# DUF2013 domain-containing protein (CELE_F41G3.6) in Caenorhabditis elegans

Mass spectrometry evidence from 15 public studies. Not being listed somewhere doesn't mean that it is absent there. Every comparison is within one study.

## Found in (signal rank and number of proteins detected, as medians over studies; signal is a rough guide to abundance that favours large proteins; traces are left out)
- embryo; no. 500 of 1900 (1 study)
- young adult; no. 1800 of 5400 (1 study)
- whole animal; no. 2000 of 4300 (3 studies, 1200 to 2900)
- whole organism; no. 2100 of 4500 (5 studies, 750 to 3000)
- dauer larva; no. 1900 of 3100 (1 study)
- larva; no. 2200 of 3300 (1 study)
- whole body; no. 2700 of 5100 (4 studies, 1800 to 3500)

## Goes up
- day 15 vs day 1 of adulthood, wild type [whole adult C. elegans worms]: 1.8x (n=4)

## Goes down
- daf-2(e1370) vs wild type, both at day 15 of adulthood [whole adult C. elegans worms]: 2.1x (n=4)